SAP18 – Histone deacetylase complex subunit SAP18, Equus caballus [F7AC40]

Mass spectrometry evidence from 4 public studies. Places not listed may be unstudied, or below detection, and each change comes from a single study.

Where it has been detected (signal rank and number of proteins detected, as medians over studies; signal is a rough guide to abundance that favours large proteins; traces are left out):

  endometrium [no. 670 of 2000 (1 study)]
  myofibroblasts [no. 1600 of 3200 (1 study)]
  articular cartilage [no. 1700 of 3000 (1 study)]
  superficial digital flexor tendon [no. 2200 of 4600 (1 study)]
  common digital extensor tendon [no. 2300 of 3800 (1 study)]
  deep digital flexor tendon [no. 2400 of 3900 (1 study)]